# CRYBG1 – Crystallin beta-gamma domain containing 1 in Chlorocebus sabaeus

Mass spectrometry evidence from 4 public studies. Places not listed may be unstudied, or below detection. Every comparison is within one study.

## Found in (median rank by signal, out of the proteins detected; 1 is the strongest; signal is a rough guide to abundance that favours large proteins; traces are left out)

COS-7 cells	rank 1600 of 7900 (1 study)
Vero E6 cells	rank 1400 of 5100 (2 studies, 1200 to 1600)
Vero E6 cells (Chlorocebus sabaeus with Severe acute respiratory syndrome coronavirus 2)	rank 1500 of 4400 (3 studies, 950 to 1900)